## CELE_T28F3.8 – EGF-like domain-containing protein, Caenorhabditis elegans [Q9XUC0]

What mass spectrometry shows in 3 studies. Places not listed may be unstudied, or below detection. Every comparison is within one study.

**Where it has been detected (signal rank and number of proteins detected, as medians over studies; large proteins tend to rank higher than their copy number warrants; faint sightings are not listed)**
- intestine; no. 1200 of 2100 (1 study)
- whole body; no. 2500 of 4900 (2 studies, 2200 to 2800)

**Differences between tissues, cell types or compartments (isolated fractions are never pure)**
- Caenorhabditis elegans | gonad vs intestine, single-worm tissue | quantified only in intestine, 1 worm (n=6)
- Caenorhabditis elegans | gonad vs intestine, tissue pooled from five worms | quantified only in intestine, 5 worms (n=4)